# Proteins enriched on purified ARS305 origin chromatin versus control purification in G1-arrested Saccharomyces cerevisiae

Yeast cells were arrested in G1 with alpha factor while a galactose-induced site-specific recombinase excised a small chromosomal ring carrying the early-efficient replication origin ARS305 and its surrounding nucleosomes. The ring carries LexA-binding sites, so it was affinity-purified through LexA and its proteins were compared with a matched purification from a control strain that lacks the excised origin. ARS305 fires early and efficiently in S phase, and in G1 origins are licensed by loading of the MCM2-7 helicase.

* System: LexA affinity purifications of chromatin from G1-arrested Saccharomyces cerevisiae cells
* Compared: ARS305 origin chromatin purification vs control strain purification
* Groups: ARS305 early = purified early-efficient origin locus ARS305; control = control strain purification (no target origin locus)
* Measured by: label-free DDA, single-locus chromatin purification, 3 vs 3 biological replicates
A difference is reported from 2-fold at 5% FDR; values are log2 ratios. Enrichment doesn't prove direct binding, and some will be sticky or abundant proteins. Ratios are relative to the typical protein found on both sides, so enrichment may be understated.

Of 3391 proteins compared, 5 were enriched.

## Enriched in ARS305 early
gene_name,log2_fold_change,same_direction_in,q
MCM2,+2.3,3/3,0.0003
MCM7,+2.1,3/3,0.0004
MCM6,+1.4,3/3,0.0009
MCM5,+1.2,3/3,0.0009
MCM3,+1.0,3/3,0.001

The enriched proteins are mostly subunits of the MCM2-7 replicative helicase, which is loaded as a double hexamer onto licensed origins during G1. Because this is an enrichment over a control pull-down, it reflects which proteins co-purify with a small chromatin ring, not their abundance in the cell.